# CELE_F38A5.2, TraB domain-containing protein, Caenorhabditis elegans

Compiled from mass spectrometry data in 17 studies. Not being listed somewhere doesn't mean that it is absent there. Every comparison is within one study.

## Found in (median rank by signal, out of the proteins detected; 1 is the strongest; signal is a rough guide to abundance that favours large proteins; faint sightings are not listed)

- whole animal  rank 1300 of 5500 (2 studies, 1200 to 1500)
- larva  rank 1300 of 3300 (1 study)
- intestine  rank 1100 of 2100 (1 study)
- whole body  rank 2000 of 5100 (4 studies, 1300 to 2300)
- dauer larva  rank 1600 of 3100 (1 study)
- gonad  rank 1400 of 2500 (1 study)
- whole organism  rank 2000 of 4500 (5 studies, 1500 to 2200)
- young adult  rank 2500 of 5200 (2 studies, 1900 to 3000)

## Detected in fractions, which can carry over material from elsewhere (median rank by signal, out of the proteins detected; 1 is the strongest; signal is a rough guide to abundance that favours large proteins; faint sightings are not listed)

- whole animal, polysomes  rank 820 of 2900 (1 study)

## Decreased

- whole L1 larvae of Caenorhabditis elegans lin-52(n771) mutants | UV-B (60 mJ/cm2, 6 h) vs mock treatment | 1.5x (n=5)

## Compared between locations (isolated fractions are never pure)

- Caenorhabditis elegans | gonad vs intestine, single-worm tissue | 2.2x lower (n=6)
- Caenorhabditis elegans | gonad vs intestine, tissue pooled from five worms | 2.3x lower (n=4)

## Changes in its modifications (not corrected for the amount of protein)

- K148 ubiquitination (diGly remnant on lysine) (Q95Q55): whole day-5 adult Caenorhabditis elegans worms | rpn-6 RNAi vs empty-vector RNAi | 3.7x higher (n=3)